# LOC101245945, Alpha-galactosidase in Solanum lycopersicum [A0A3Q7GGD9]

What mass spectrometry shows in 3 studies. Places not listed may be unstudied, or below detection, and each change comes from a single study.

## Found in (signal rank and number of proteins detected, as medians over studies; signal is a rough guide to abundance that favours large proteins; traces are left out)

  stamen  no. 1200 of 2100 (1 study)
  leaf  no. 1300 of 2100 (1 study)

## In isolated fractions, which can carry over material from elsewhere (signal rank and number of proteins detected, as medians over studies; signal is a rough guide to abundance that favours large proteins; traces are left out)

  leaf, apoplast  no. 120 of 520 (1 study)